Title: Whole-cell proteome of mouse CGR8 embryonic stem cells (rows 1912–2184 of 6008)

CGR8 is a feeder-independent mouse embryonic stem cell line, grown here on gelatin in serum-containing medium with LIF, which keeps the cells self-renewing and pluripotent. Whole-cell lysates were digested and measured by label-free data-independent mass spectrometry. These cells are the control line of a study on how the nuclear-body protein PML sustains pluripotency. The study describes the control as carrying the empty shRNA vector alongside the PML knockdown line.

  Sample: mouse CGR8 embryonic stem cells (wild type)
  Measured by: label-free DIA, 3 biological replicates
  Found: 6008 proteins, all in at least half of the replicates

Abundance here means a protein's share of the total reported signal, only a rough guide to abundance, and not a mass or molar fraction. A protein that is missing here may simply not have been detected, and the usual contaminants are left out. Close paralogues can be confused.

1912. Ttc27 Tetratricopeptide repeat protein 27 [Q8CD92]  73 ppm
1913. Arid1a AT-rich interactive domain-containing protein 1A [A2BH40]  73 ppm
1914. Prps1 Ribose-phosphate pyrophosphokinase 1 [Q9D7G0]  73 ppm
1915. Dab2 Disabled homolog 2 [P98078]  73 ppm
1916. Ctr9 RNA polymerase-associated protein CTR9 homolog [Q62018]  73 ppm
1917. Tbc1d13 TBC1 domain family member 13 [Q8R3D1]  73 ppm
1918. Trim71 E3 ubiquitin-protein ligase TRIM71 [Q1PSW8]  73 ppm
1919. Adgre5 Adhesion G protein-coupled receptor E5 [Q9Z0M6]  73 ppm
1920. Pdcd4 Programmed cell death protein 4 [Q61823]  73 ppm
1921. Rpap3 RNA polymerase II-associated protein 3 [Q9D706]  73 ppm
1922. Mmgt1 ER membrane protein complex subunit 5 [Q8K273]  73 ppm
1923. Taf7 Transcription initiation factor TFIID subunit 7 [Q9R1C0]  73 ppm
1924. Mrpl24 Large ribosomal subunit protein uL24m [Q9CQ06]  73 ppm
1925. Ddx3y ATP-dependent RNA helicase DDX3Y [Q62095]  73 ppm
1926. Pnpo Pyridoxine-5'-phosphate oxidase [Q91XF0]  72 ppm
1927. Lemd3 Inner nuclear membrane protein Man1 [Q9WU40]  72 ppm
1928. Ndufs4 NADH dehydrogenase [ubiquinone] iron-sulfur protein 4, mitochondrial [Q9CXZ1]  72 ppm
1929. Cpsf3 Cleavage and polyadenylation specificity factor subunit 3 [Q9QXK7]  72 ppm
1930. Tyms Thymidylate synthase [P07607]  72 ppm
1931. Lcmt1 Leucine carboxyl methyltransferase 1 [A0A0U1RNF2]  72 ppm
1932. Hmces Abasic site processing protein HMCES [Q8R1M0]  72 ppm
1933. H2bc26/H2bu2 Histone H2B type 3-B [Q8CGP0]  72 ppm
1934. Pura Transcriptional activator protein Pur-alpha [P42669]  72 ppm
1935. Slc25a20 Mitochondrial carnitine/acylcarnitine carrier protein [Q9Z2Z6]  72 ppm
1936. Npl N-acetylneuraminate lyase [Q9DCJ9]  72 ppm
1937. Crip1 Cysteine-rich protein 1 [P63254]  72 ppm
1938. Pcnt Pericentrin [P48725]  72 ppm
1939. Ca2 Carbonic anhydrase 2 [P00920]  72 ppm
1940. Setd6 N-lysine methyltransferase SETD6 [Q9CWY3]  72 ppm
1941. Tmem256 Transmembrane protein 256 [Q5F285]  72 ppm
1942. Ncoa5 Nuclear receptor coactivator 5 [Q91W39]  72 ppm
1943. Znf219 Zinc finger protein 219 [Q6IQX8]  72 ppm
1944. Dpysl3 Dihydropyrimidinase-related protein 3 [Q62188]  72 ppm
1945. Pom121 Nuclear envelope pore membrane protein POM 121 [Q8K3Z9]  72 ppm
1946. Usp19 Ubiquitin carboxyl-terminal hydrolase 19 [Q3UJD6]  72 ppm
1947. Acot13 Acyl-coenzyme A thioesterase 13 [Q9CQR4]  72 ppm
1948. Ube2t Ubiquitin-conjugating enzyme E2 T [Q9CQ37]  71 ppm
1949. Eif1ax Eukaryotic translation initiation factor 1A, X-chromosomal [Q8BMJ3]  71 ppm
1950. Ccnh Cyclin-H [Q61458]  71 ppm
1951. Ephx2 Bifunctional epoxide hydrolase 2 [P34914]  71 ppm
1952. Cul1 Cullin-1 [Q9WTX6]  71 ppm
1953. Snta1 Alpha-1-syntrophin [Q61234]  71 ppm
1954. Smtnl2 Smoothelin-like protein 2 [Q8CI12]  71 ppm
1955. Mrpl53 Large ribosomal subunit protein mL53 [Q9D1H8]  71 ppm
1956. Vps25 Vacuolar protein-sorting-associated protein 25 [Q9CQ80]  71 ppm
1957. Ado 2-aminoethanethiol dioxygenase [Q6PDY2]  71 ppm
1958. Cfap20 Cilia- and flagella-associated protein 20 [Q8BTU1]  71 ppm
1959. Dlg1 Disks large homolog 1 [Q811D0]  71 ppm
1960. Polb DNA polymerase beta [Q8K409]  71 ppm
1961. Ppm1b Protein phosphatase 1B [P36993]  71 ppm
1962. Lamtor1 Ragulator complex protein LAMTOR1 [Q9CQ22]  71 ppm
1963. Ap2a1 AP-2 complex subunit alpha-1 [P17426]  71 ppm
1964. Rnf40 E3 ubiquitin-protein ligase BRE1B [Q3U319]  71 ppm
1965. Smarcd1 SWI/SNF-related matrix-associated actin-dependent regulator of chromatin subfamily D member 1 [Q61466]  71 ppm
1966. Phax Phosphorylated adapter RNA export protein [Q9JJT9]  71 ppm
1967. Wdr5 WD repeat-containing protein 5 [P61965]  71 ppm
1968. Nanog Homeobox protein NANOG [Q80Z64]  71 ppm
1969. Cnot11 CCR4-NOT transcription complex subunit 11 [Q9CWN7]  71 ppm
1970. Bdh1 D-beta-hydroxybutyrate dehydrogenase, mitochondrial [Q80XN0]  71 ppm
1971. Irf2bpl Probable E3 ubiquitin-protein ligase IRF2BPL [Q8K3X4]  70 ppm
1972. Rcl1 RNA 3'-terminal phosphate cyclase-like protein [Q9JJT0]  70 ppm
1973. Csnk1e Casein kinase I isoform epsilon [Q9JMK2]  70 ppm
1974. Tppp3 Tubulin polymerization-promoting protein family member 3 [Q9CRB6]  70 ppm
1975. Smn1 Survival motor neuron protein [P97801]  70 ppm
1976. Zmat2 Zinc finger matrin-type protein 2 [Q9CPW7]  70 ppm
1977. Pold2 DNA polymerase delta subunit 2 [O35654]  70 ppm
1978. Hdac6 Protein deacetylase HDAC6 [Q9Z2V5]  70 ppm
1979. Ugp2 UTP--glucose-1-phosphate uridylyltransferase [Q91ZJ5]  70 ppm
1980. Nploc4 Nuclear protein localization protein 4 homolog [P60670]  70 ppm
1981. Cobl Protein cordon-bleu [Q5NBX1]  70 ppm
1982. Ctsz Cathepsin Z [Q9WUU7]  70 ppm
1983. Trappc2l Trafficking protein particle complex subunit 2-like protein [Q9JME7]  70 ppm
1984. Clint1 Clathrin interactor 1 [Q99KN9]  70 ppm
1985. Fbxo22 F-box only protein 22 [Q78JE5]  70 ppm
1986. Gm2a Ganglioside GM2 activator [Q60648]  70 ppm
1987. Tns3 Tensin-3 [Q5SSZ5]  70 ppm
1988. Pkn1 Serine/threonine-protein kinase N1 [P70268]  70 ppm
1989. Ipo11 Importin-11 [Q8K2V6]  70 ppm
1990. Pdk1 [Pyruvate dehydrogenase (acetyl-transferring)] kinase isozyme 1, mitochondrial [Q8BFP9]  70 ppm
1991. Rab33b Ras-related protein Rab-33B [O35963]  70 ppm
1992. Znf593 Zinc finger protein 593 [Q9DB42]  70 ppm
1993. Upf2 Regulator of nonsense transcripts 2 [A2AT37]  70 ppm
1994. Pin4 Peptidyl-prolyl cis-trans isomerase NIMA-interacting 4 [Q9CWW6]  70 ppm
1995. Git1 ARF GTPase-activating protein GIT1 [Q68FF6]  70 ppm
1996. Pbk Lymphokine-activated killer T-cell-originated protein kinase [Q9JJ78]  70 ppm
1997. Igf2r Cation-independent mannose-6-phosphate receptor [Q07113]  70 ppm
1998. Ccdc47 PAT complex subunit CCDC47 [Q9D024]  70 ppm
1999. Znhit6 Box C/D snoRNA protein 1 [Q3UFB2]  70 ppm
2000. Exosc7 Exosome complex exonuclease RRP42 [Q9D0M0]  70 ppm
2001. Nubp2 Cytosolic Fe-S cluster assembly factor NUBP2 [Q9R061]  70 ppm
2002. Fcf1 rRNA-processing protein FCF1 homolog [Q9CTH6]  70 ppm
2003. Rbbp6 E3 ubiquitin-protein ligase RBBP6 [P97868]  70 ppm
2004. Mrpl18 Large ribosomal subunit protein uL18m [Q9CQL5]  69 ppm
2005. Chtf18 Chromosome transmission fidelity protein 18 homolog [Q8BIW9]  69 ppm
2006. Sf3b4 Splicing factor 3B subunit 4 [Q8QZY9]  69 ppm
2007. Dpp7 Dipeptidyl peptidase 2 [Q9ET22]  69 ppm
2008. Gfm1 Elongation factor G, mitochondrial [Q8K0D5]  69 ppm
2009. Ark2n Protein ARK2N [Q8BH50]  69 ppm
2010. P4ha1 Prolyl 4-hydroxylase subunit alpha-1 [Q60715]  69 ppm
2011. Brms1 Breast cancer metastasis-suppressor 1 homolog [Q99N20]  69 ppm
2012. Skt Sickle tail protein [A2AQ25]  69 ppm
2013. Ccdc97 Coiled-coil domain-containing protein 97 [Q9DBT3]  69 ppm
2014. Itpr1 Inositol 1,4,5-trisphosphate-gated calcium channel ITPR1 [P11881]  69 ppm
2015. Ctc1 CST complex subunit CTC1 [Q5SUQ9]  69 ppm
2016. Epcam Epithelial cell adhesion molecule [Q99JW5]  69 ppm
2017. Agrn Agrin [A2ASQ1]  69 ppm
2018. Ubr7 Putative E3 ubiquitin-protein ligase UBR7 [Q8BU04]  69 ppm
2019. P3h1 Prolyl 3-hydroxylase 1 [Q3V1T4]  69 ppm
2020. Atp6v1c1 V-type proton ATPase subunit C 1 [Q9Z1G3]  69 ppm
2021. Fastkd2 FAST kinase domain-containing protein 2, mitochondrial [Q922E6]  69 ppm
2022. Cdc23 Cell division cycle protein 23 homolog [Q8BGZ4]  69 ppm
2023. Sap30bp SAP30-binding protein [Q02614]  69 ppm
2024. Rab18 Ras-related protein Rab-18 [P35293]  69 ppm
2025. Degs1 Sphingolipid delta(4)-desaturase DES1 [O09005]  68 ppm
2026. Sec61a1 Protein transport protein Sec61 subunit alpha isoform 1 [P61620]  68 ppm
2027. Ssbp3 Single-stranded DNA-binding protein 3 [Q9D032]  68 ppm
2028. Ufsp2 Ufm1-specific protease 2 [Q99K23]  68 ppm
2029. Rab2a Ras-related protein Rab-2A [P53994]  68 ppm
2030. Ndufb6 NADH dehydrogenase [ubiquinone] 1 beta subcomplex subunit 6 [Q3UIU2]  68 ppm
2031. Pwp2 Periodic tryptophan protein 2 homolog [Q8BU03]  68 ppm
2032. Myo18a Unconventional myosin-XVIIIa [Q9JMH9]  68 ppm
2033. Mettl1 tRNA (guanine-N(7)-)-methyltransferase [Q9Z120]  68 ppm
2034. Strbp Spermatid perinuclear RNA-binding protein [Q91WM1]  68 ppm
2035. Trim25 E3 ubiquitin/ISG15 ligase TRIM25 [Q61510]  68 ppm
2036. Cmpk1 UMP-CMP kinase [Q9DBP5]  68 ppm
2037. Zc3hc1 Zinc finger C3HC-type protein 1 [Q80YV2]  68 ppm
2038. Ylpm1 YLP motif-containing protein 1 [Q9R0I7]  68 ppm
2039. Arnt Aryl hydrocarbon receptor nuclear translocator [P53762]  68 ppm
2040. Yif1b Protein YIF1B [Q9CX30]  68 ppm
2041. Hspbap1 HSPB1-associated protein 1 [Q8BK58]  68 ppm
2042. Srp9 Signal recognition particle 9 kDa protein [P49962]  68 ppm
2043. Cpne1 Copine-1 [Q8C166]  68 ppm
2044. Hexa Beta-hexosaminidase subunit alpha [P29416]  68 ppm
2045. Mlf2 Myeloid leukemia factor 2 [Q99KX1]  68 ppm
2046. Denr Density-regulated protein [Q9CQJ6]  68 ppm
2047. Ufm1 Ubiquitin-fold modifier 1 [P61961]  68 ppm
2048. Paox Peroxisomal N(1)-acetyl-spermine/spermidine oxidase [Q8C0L6]  68 ppm
2049. Ccdc86 Coiled-coil domain-containing protein 86 [Q9JJ89]  68 ppm
2050. Cirbp Cold-inducible RNA-binding protein [P60824]  68 ppm
2051. Psme3ip1 PSME3-interacting protein [Q91WE2]  68 ppm
2052. Mrpl55 Large ribosomal subunit protein mL55 [Q9CZ83]  68 ppm
2053. Wwc2 Protein WWC2 [Q6NXJ0]  68 ppm
2054. Morf4l1 Mortality factor 4-like protein 1 [P60762]  68 ppm
2055. Rbbp9 Serine hydrolase RBBP9 [O88851]  68 ppm
2056. Mta1 Metastasis-associated protein MTA1 [Q8K4B0]  68 ppm
2057. Mrpl27 Large ribosomal subunit protein bL27m [Q99N92]  68 ppm
2058. Hook2 Protein Hook homolog 2 [Q7TMK6]  68 ppm
2059. Pecr Peroxisomal trans-2-enoyl-CoA reductase [Q99MZ7]  67 ppm
2060. Pck2 Phosphoenolpyruvate carboxykinase [GTP], mitochondrial [Q8BH04]  67 ppm
2061. Gpd1l Glycerol-3-phosphate dehydrogenase 1-like protein [Q3ULJ0]  67 ppm
2062. Lsm8 U6 snRNA-associated Sm-like protein LSm8 [Q6ZWM4]  67 ppm
2063. Kif2a Kinesin-like protein KIF2A [P28740]  67 ppm
2064. Mta3 Metastasis-associated protein MTA3 [Q924K8]  67 ppm
2065. Rprd2 Regulation of nuclear pre-mRNA domain-containing protein 2 [Q6NXI6]  67 ppm
2066. Abr Active breakpoint cluster region-related protein [Q5SSL4]  67 ppm
2067. Nectin2 Nectin-2 [P32507]  67 ppm
2068. Tbc1d10b TBC1 domain family member 10B [Q8BHL3]  67 ppm
2069. Jpt1 Jupiter microtubule associated homolog 1 [P97825]  67 ppm
2070. Amacr Alpha-methylacyl-CoA racemase [O09174]  67 ppm
2071. Pakap PALM2-AKAP2 fusion protein [O54931]  67 ppm
2072. Zng1 Zinc-regulated GTPase metalloprotein activator 1 [Q8VEH6]  67 ppm
2073. Cisd1 CDGSH iron-sulfur domain-containing protein 1 [Q91WS0]  67 ppm
2074. Scaf8 SR-related and CTD-associated factor 8 [Q6DID3]  67 ppm
2075. Tbl3 Transducin beta-like protein 3 [Q8C4J7]  67 ppm
2076. Pcmt1 Protein-L-isoaspartate(D-aspartate) O-methyltransferase [P23506]  67 ppm
2077. Fnbp4 Formin-binding protein 4 [Q6ZQ03]  67 ppm
2078. Cwc22 Pre-mRNA-splicing factor CWC22 homolog [Q8C5N3]  67 ppm
2079. Eras GTPase ERas [Q7TN89]  67 ppm
2080. Thumpd3 tRNA (guanine(6)-N(2))-methyltransferase THUMP3 [P97770]  67 ppm
2081. Vps50 Syndetin [Q8CI71]  67 ppm
2082. Mllt10 Protein AF-10 [O54826]  67 ppm
2083. Srprb Signal recognition particle receptor subunit beta [P47758]  67 ppm
2084. Gatd3 Glutamine amidotransferase-like class 1 domain-containing protein 3, mitochondrial [Q9D172]  66 ppm
2085. Scamp3 Secretory carrier-associated membrane protein 3 [O35609]  66 ppm
2086. Naf1 H/ACA ribonucleoprotein complex non-core subunit NAF1 [Q3UMQ8]  66 ppm
2087. Nrdc Nardilysin [Q8BHG1]  66 ppm
2088. Cdk2 Cyclin-dependent kinase 2 [P97377]  66 ppm
2089. Ctsb Cathepsin B [P10605]  66 ppm
2090. Spdl1 Protein Spindly [Q923A2]  66 ppm
2091. Dhx36 ATP-dependent DNA/RNA helicase DHX36 [Q8VHK9]  66 ppm
2092. Agk Acylglycerol kinase, mitochondrial [Q9ESW4]  66 ppm
2093. Pafah1b1 Platelet-activating factor acetylhydrolase IB subunit beta [P63005]  66 ppm
2094. Mfge8 Lactadherin [P21956]  66 ppm
2095. Rdh11 Retinol dehydrogenase 11 [Q9QYF1]  66 ppm
2096. Igf2bp2 Insulin-like growth factor 2 mRNA-binding protein 2 [Q5SF07]  66 ppm
2097. Lrrfip2 Leucine-rich repeat flightless-interacting protein 2 [Q91WK0]  66 ppm
2098. Osgep tRNA N6-adenosine threonylcarbamoyltransferase [Q8BWU5]  66 ppm
2099. Tnrc6b Trinucleotide repeat-containing gene 6B protein [Q8BKI2]  66 ppm
2100. Trmt1 tRNA (guanine(26)-N(2))-dimethyltransferase [Q3TX08]  66 ppm
2101. Armc10 Armadillo repeat-containing protein 10 [Q9D0L7]  66 ppm
2102. Fam169a Soluble lamin-associated protein of 75 kDa [Q5XG69]  66 ppm
2103. Akr1e2 1,5-anhydro-D-fructose reductase [Q9DCT1]  66 ppm
2104. Pola1 DNA polymerase alpha catalytic subunit [P33609]  66 ppm
2105. Bola1 BolA-like protein 1 [Q9D8S9]  66 ppm
2106. Pum3 Pumilio homolog 3 [Q8BKS9]  66 ppm
2107. Cmss1 Protein CMSS1 [Q9CZT6]  65 ppm
2108. Morc2a ATPase MORC2A [Q69ZX6]  65 ppm
2109. Serf2 Small EDRK-rich factor 2 [P84102]  65 ppm
2110. Apip Methylthioribulose-1-phosphate dehydratase [Q9WVQ5]  65 ppm
2111. Champ1 Chromosome alignment-maintaining phosphoprotein 1 [Q8K327]  65 ppm
2112. Glyr1 Cytokine-like nuclear factor N-PAC [Q922P9]  65 ppm
2113. Rnf2 E3 ubiquitin-protein ligase RING2 [Q9CQJ4]  65 ppm
2114. Aldh3a2 Aldehyde dehydrogenase family 3 member A2 [P47740]  65 ppm
2115. Mcat Malonyl-CoA-acyl carrier protein transacylase, mitochondrial [Q8R3F5]  65 ppm
2116. Wdr3 WD repeat-containing protein 3 [Q8BHB4]  65 ppm
2117. Tnpo2 Transportin-2 [Q99LG2]  65 ppm
2118. Qtrt1 Queuine tRNA-ribosyltransferase catalytic subunit 1 [Q9JMA2]  65 ppm
2119. Gosr1 Golgi SNAP receptor complex member 1 [O88630]  65 ppm
2120. Ppp6c Serine/threonine-protein phosphatase 6 catalytic subunit [Q9CQR6]  65 ppm
2121. Oga Protein O-GlcNAcase [Q9EQQ9]  65 ppm
2122. Scaf11 SR-related CTD-associated factor 11 [E9PZM7]  65 ppm
2123. Dynlt1 Dynein light chain Tctex-type 1 [P51807]  65 ppm
2124. Fsaf1 40S small subunit processome assembly factor 1 [Q8CIL4]  65 ppm
2125. Phf3 PHD finger protein 3 [B2RQG2]  65 ppm
2126. Drap1 Dr1-associated corepressor [Q9D6N5]  65 ppm
2127. Fam98a Protein FAM98A [Q3TJZ6]  65 ppm
2128. Pola2 DNA polymerase alpha subunit B [P33611]  64 ppm
2129. Gcsh Glycine cleavage system H protein, mitochondrial [Q91WK5]  64 ppm
2130. Dus3l tRNA-dihydrouridine(47) synthase [NAD(P)(+)]-like [Q91XI1]  64 ppm
2131. Hic2 Hypermethylated in cancer 2 protein [Q9JLZ6]  64 ppm
2132. Amfr E3 ubiquitin-protein ligase AMFR [Q9R049]  64 ppm
2133. Pgls 6-phosphogluconolactonase [Q9CQ60]  64 ppm
2134. Wasf2 Actin-binding protein WASF2 [Q8BH43]  64 ppm
2135. Napg Gamma-soluble NSF attachment protein [Q9CWZ7]  64 ppm
2136. Oxsr1 Serine/threonine-protein kinase OSR1 [Q6P9R2]  64 ppm
2137. Myo1b Unconventional myosin-Ib [P46735]  64 ppm
2138. Med19 Mediator of RNA polymerase II transcription subunit 19 [Q8C1S0]  64 ppm
2139. Sdad1 Protein SDA1 homolog [Q80UZ2]  64 ppm
2140. Nip7 60S ribosome subunit biogenesis protein NIP7 homolog [Q9CXK8]  64 ppm
2141. Smpd4 Sphingomyelin phosphodiesterase 4 [Q6ZPR5]  64 ppm
2142. Nelfb Negative elongation factor B [Q8C4Y3]  64 ppm
2143. Add1 Alpha-adducin [Q9QYC0]  64 ppm
2144. Prc1 Protein regulator of cytokinesis 1 [Q99K43]  64 ppm
2145. Tbc1d15 TBC1 domain family member 15 [Q9CXF4]  64 ppm
2146. Chd2 Chromodomain-helicase-DNA-binding protein 2 [E9PZM4]  64 ppm
2147. Eipr1 EARP and GARP complex-interacting protein 1 [Q8K0G5]  64 ppm
2148. H2ac21 Histone H2A type 2-B [Q64522]  64 ppm
2149. Gm21761 Predicted gene, 21761 [J3QK00]  64 ppm
2150. Me2 NAD-dependent malic enzyme, mitochondrial [Q99KE1]  64 ppm
2151. Leo1 RNA polymerase-associated protein LEO1 [Q5XJE5]  64 ppm
2152. Ncoa3 Nuclear receptor coactivator 3 [O09000]  64 ppm
2153. Ehd4 EH domain-containing protein 4 [Q9EQP2]  64 ppm
2154. Ncam1 Neural cell adhesion molecule 1 [P13595]  64 ppm
2155. Gpx7 Glutathione peroxidase 7 [Q99LJ6]  64 ppm
2156. Rpusd2 Pseudouridylate synthase RPUSD2 [Q149F1]  64 ppm
2157. Ssu72 RNA polymerase II subunit A C-terminal domain phosphatase SSU72 [Q9CY97]  64 ppm
2158. Gorasp2 Golgi reassembly-stacking protein 2 [Q99JX3]  63 ppm
2159. Rbm12 RNA-binding protein 12 [Q8R4X3]  63 ppm
2160. Anapc4 Anaphase-promoting complex subunit 4 [Q91W96]  63 ppm
2161. Prkci Protein kinase C iota type [Q62074]  63 ppm
2162. Tra2a Transformer-2 protein homolog alpha [Q6PFR5]  63 ppm
2163. Ckm/Ckb Creatine kinase M-type [P07310]  63 ppm
2164. Slc4a1ap Solute carrier family 4 (anion exchanger), member 1, adaptor protein [E9PX68]  63 ppm
2165. Q80WR5 UPF0688 protein C1orf174 homolog  63 ppm
2166. Gapvd1 GTPase-activating protein and VPS9 domain-containing protein 1 [Q6PAR5]  63 ppm
2167. Ivns1abp Influenza virus NS1A-binding protein homolog [Q920Q8]  63 ppm
2168. Jpt2 Jupiter microtubule associated homolog 2 [Q6PGH2]  63 ppm
2169. Top3b DNA topoisomerase 3-beta-1 [Q9Z321]  63 ppm
2170. Riox1 Ribosomal oxygenase 1 [Q9JJF3]  63 ppm
2171. Trim24 Transcription intermediary factor 1-alpha [Q64127]  63 ppm
2172. Mre11 Double-strand break repair protein MRE11 [Q61216]  63 ppm
2173. Ptbp2 Polypyrimidine tract-binding protein 2 [Q91Z31]  63 ppm
2174. Hpf1 Histone PARylation factor 1 [Q8CFE2]  63 ppm
2175. Clta Clathrin light chain A [O08585]  63 ppm
2176. Wdr82 WD repeat-containing protein 82 [Q8BFQ4]  63 ppm
2177. Ndufs2 NADH dehydrogenase [ubiquinone] iron-sulfur protein 2, mitochondrial [Q91WD5]  63 ppm
2178. Dynlrb1 Dynein light chain roadblock-type 1 [P62627]  63 ppm
2179. Baz1b Tyrosine-protein kinase BAZ1B [Q9Z277]  63 ppm
2180. Cog5 Conserved oligomeric Golgi complex subunit 5 [Q8C0L8]  63 ppm
2181. Tmx2 Thioredoxin-related transmembrane protein 2 [Q9D710]  63 ppm
2182. Dnajb6 DnaJ homolog subfamily B member 6 [O54946]  62 ppm
2183. Ckmt1 Creatine kinase U-type, mitochondrial [P30275]  62 ppm
2184. Gpa33 Cell surface A33 antigen [Q9JKA5]  62 ppm